# Uncharacterized protein (PF3D7_0529400.1) in Plasmodium falciparum [A0A143ZXE1]

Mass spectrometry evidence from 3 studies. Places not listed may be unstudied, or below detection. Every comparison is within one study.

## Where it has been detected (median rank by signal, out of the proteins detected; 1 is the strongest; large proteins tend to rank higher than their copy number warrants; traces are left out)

gametocytes | no. 580 of 4300 (1 study)
cultured cells | no. 1100 of 3800 (2 studies, 1100 to 1200)
asexual blood stage (Plasmodium falciparum with Homo sapiens) | no. 3000 of 5900 (1 study)

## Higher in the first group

GID2 knockout vs wild type, in Plasmodium falciparum parasites in cultured human red blood cells, whole cell lysate: 1.9× (n=5)